== Zea mays B6T883 (Cysteine proteinase inhibitor) ==

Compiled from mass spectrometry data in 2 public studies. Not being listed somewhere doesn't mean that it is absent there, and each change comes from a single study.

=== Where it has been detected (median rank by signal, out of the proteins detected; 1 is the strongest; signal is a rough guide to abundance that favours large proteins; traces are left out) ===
- root	#2700 of 5200 (1 study)

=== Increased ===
- mature embryo vs immature embryo — mature zygotic embryos of maize Tuxpeño VS-535 vs immature zygotic embryos of maize Tuxpeño VS-535 — quantified only in Mature embryo (n=3)
- drought (40% field capacity) vs ambient moisture (80% field capacity), both with autoclaved inoculum — roots of greenhouse-grown maize plants inoculated with Andropogon virginicus soil rhizobiota — 1.7-fold (n=3)

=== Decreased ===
- live vs autoclaved Andropogon inoculum, both under drought — roots of greenhouse-grown maize plants inoculated with Andropogon virginicus soil rhizobiota — 1.7-fold (n=3)